Staphylococcus aureus SAUSA300_1135 (Putative membrane protein)

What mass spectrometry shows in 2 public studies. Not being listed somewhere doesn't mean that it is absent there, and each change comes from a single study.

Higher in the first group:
- cells of Staphylococcus aureus USA300 LAC grown in TSB; 6 h vs 3 h of growth: 1.8× (n=4)
- cells of Staphylococcus aureus USA300 LAC grown in TSB; 16 h vs 3 h of growth: 1.9× (n=4)
- Staphylococcus aureus JE2 (MRSA) cultures grown on agar; growth in milk vs growth on bovine serum: 3× (n=5)

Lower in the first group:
- Staphylococcus aureus JE2 (MRSA) cultures grown on agar; growth on bovine serum vs growth on BHI: 2.1× (n=5)